**Sus scrofa ARF5 (ADP-ribosylation factor 5)**

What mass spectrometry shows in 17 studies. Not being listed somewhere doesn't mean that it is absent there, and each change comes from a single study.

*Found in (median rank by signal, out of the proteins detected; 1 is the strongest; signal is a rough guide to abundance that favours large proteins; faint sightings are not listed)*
granulosa cells — no. 260 of 4300 (1 study)
stomach fundus — no. 230 of 2400 (1 study)
stomach pylorus — no. 300 of 3000 (1 study)
distal colon — no. 320 of 3200 (1 study)
cecum — no. 350 of 3500 (1 study)
duodenum — no. 400 of 3500 (1 study)
proximal colon — no. 440 of 3500 (1 study)
skeletal muscle — no. 660 of 3000 (1 study)
jejunum — no. 1000 of 3500 (1 study)
pituitary gland — no. 1700 of 6400 (1 study)
pancreas — no. 1700 of 6500 (2 studies, 540 to 2800)
pancreatic ductal organoids — no. 2000 of 8300 (1 study)
lung — no. 1800 of 6100 (1 study)
endometrium — no. 1900 of 5100 (1 study)
ileum — no. 1700 of 3300 (1 study)
kidney — no. 1700 of 3300 (1 study)
longissimus dorsi muscle — no. 2400 of 5100 (1 study)
caudate nucleus — no. 2400 of 5100 (1 study)
liver — no. 2800 of 5600 (1 study)
anterior pituitary cells — no. 3000 of 6400 (1 study)
lung — no. 2500 of 4600 (1 study)
cerebral cortex — no. 2600 of 4600 (1 study)
heart left ventricle — no. 2400 of 3500 (1 study)
right ventricle — no. 3500 of 5000 (1 study)